== Trypanosoma cruzi Tc00.1047053511585.190 Probable eukaryotic initiation factor 4A [Q4E162] ==

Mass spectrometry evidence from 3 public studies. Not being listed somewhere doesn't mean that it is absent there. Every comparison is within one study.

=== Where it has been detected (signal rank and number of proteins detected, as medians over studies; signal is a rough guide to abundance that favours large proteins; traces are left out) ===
amastigotes — #44 of 4700 (1 study)
trypomastigotes — #47 of 3400 (1 study)
epimastigotes — #80 of 7500 (1 study)
cultured cells — #110 of 2600 (2 studies, 97 to 130)
cultured cells — #150 of 1900 (1 study)
cultured cells (Trypanosoma cruzi with Rattus norvegicus) — #230 of 3100 (1 study)

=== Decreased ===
metacyclic trypomastigotes vs epimastigotes, in Trypanosoma cruzi Sylvio X10 metacyclic trypomastigotes purified from culture vs Trypanosoma cruzi Sylvio X10 epimastigotes from axenic culture: 1.4× (n=4)
amastigotes vs epimastigotes, in Trypanosoma cruzi Sylvio X10 amastigotes purified from infected H9-C2 cardiomyocyte cultures vs Trypanosoma cruzi Sylvio X10 epimastigotes from axenic culture: 1.4× (n=4)